**Insulin-like growth factor 1 (Igf1) in Rattus norvegicus [P08025]**

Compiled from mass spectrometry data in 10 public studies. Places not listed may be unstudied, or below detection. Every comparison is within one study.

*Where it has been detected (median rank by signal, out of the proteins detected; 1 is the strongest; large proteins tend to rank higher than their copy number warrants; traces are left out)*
• blood plasma: no. 430 of 670 (2 studies, 130 to 730)
• cerebrospinal fluid: no. 610 of 990 (1 study)
• kidney: no. 3500 of 5300 (2 studies, 1800 to 5200)

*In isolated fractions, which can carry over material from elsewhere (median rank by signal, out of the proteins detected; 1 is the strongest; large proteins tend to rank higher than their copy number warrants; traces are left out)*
• primary hepatocytes, culture medium: no. 130 of 720 (1 study)

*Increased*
• lung tissue of rats | 3 h after oleic acid vs before treatment | 3.7x (n=3)
• lung tissue of rats | 6 h after oleic acid vs before treatment | 4x (n=3)

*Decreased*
• blood serum of adult rats | Walker 256 tumour-bearing vs healthy control, both sedentary | 3.9x (n=5)
• blood serum of adult rats | trained Walker 256 tumour-bearing vs healthy sedentary control | 3.6x (n=5)

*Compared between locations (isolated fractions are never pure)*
• femoral bone tissue of rats | defect callus with scaffold vs contralateral bone, non-diabetic rats, 21 days | 2.1x lower (n=4)
• Rattus norvegicus | liver vs brain | quantified only in liver (n=8, technical repeats)